SMARCD3 SWI/SNF related, matrix associated, actin dependent regulator of chromatin, subfamily d, member 3 in Sus scrofa

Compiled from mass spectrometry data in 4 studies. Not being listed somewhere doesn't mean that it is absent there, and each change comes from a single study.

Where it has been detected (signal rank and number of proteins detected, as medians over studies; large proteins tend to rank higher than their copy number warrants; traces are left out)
granulosa cells [no. 1200 of 4300 (1 study)]
pancreatic ductal organoids [no. 3000 of 8300 (1 study)]
left atrium [no. 3100 of 5200 (1 study)]
right atrium [no. 3100 of 5200 (1 study)]
right ventricle [no. 3100 of 5000 (1 study)]
left ventricle [no. 3200 of 5000 (1 study)]
pancreas [no. 4200 of 6900 (1 study)]